# MST1 (Hepatocyte growth factor-like protein) in Bos taurus

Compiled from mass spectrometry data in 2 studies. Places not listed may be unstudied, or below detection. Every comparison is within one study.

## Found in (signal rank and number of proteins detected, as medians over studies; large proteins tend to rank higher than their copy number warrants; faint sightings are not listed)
blood serum | rank 110 of 400 (1 study)

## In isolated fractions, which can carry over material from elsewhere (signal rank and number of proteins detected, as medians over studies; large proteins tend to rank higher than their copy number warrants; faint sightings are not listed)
fetal bovine serum, small extracellular vesicles | rank 140 of 800 (1 study)

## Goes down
small extracellular vesicles isolated by ultracentrifugation from foetal bovine serum | heat inactivation after EV depletion vs heat inactivation before EV depletion | 2-fold (n=3)